**Cd53, Leukocyte surface antigen CD53 in Mus musculus**

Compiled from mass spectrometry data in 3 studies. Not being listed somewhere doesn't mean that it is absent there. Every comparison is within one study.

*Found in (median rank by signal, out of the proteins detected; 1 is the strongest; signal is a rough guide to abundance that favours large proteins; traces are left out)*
- T-cell blasts	#1900 of 4100 (1 study)

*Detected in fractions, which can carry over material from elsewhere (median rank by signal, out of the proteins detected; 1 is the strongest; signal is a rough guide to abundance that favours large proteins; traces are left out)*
- T-cell blasts, exosomes	#48 of 3100 (1 study)
- T-cell blasts, T-cell immunological synaptosomes	#170 of 3300 (1 study)
- M1 myeloid leukemia cells, cell surface	#150 of 800 (1 study)

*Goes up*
- CD19+ B cells sorted from lymph nodes of adult C57BL/6 mice; LPS and IL-4 (24 h) vs naive: 1.7-fold (n=3)

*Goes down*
- B cells purified from lymph nodes of adult C57BL/6 mice; anti-CD40 + IL-4 (40 h) vs naive: 1.8-fold (n=3)
- B cells purified from lymph nodes of adult C57BL/6 mice; anti-IgM (40 h) vs naive: 1.7-fold (n=3)
- B cells purified from lymph nodes of adult C57BL/6 mice; anti-IgM + anti-CD40 + IL-4 (40 h) vs naive: 2.2-fold (n=3)
- B cells purified from lymph nodes of adult C57BL/6 mice; anti-IgM + IL-4 (40 h) vs naive: 2.5-fold (n=3)

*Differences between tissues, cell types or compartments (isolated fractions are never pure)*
- Mus musculus T-cell blasts; TIS vs parental cell lysate: 61-fold higher (n=3)
- Mus musculus T-cell blasts; exosomes vs parental cell lysate: 340-fold higher (n=3)
- Mus musculus T-cell blasts; TIS vs parental cell lysate: 100-fold higher (n=3)
- Mus musculus T-cell blasts; exosomes vs parental cell lysate: 49-fold higher (n=3)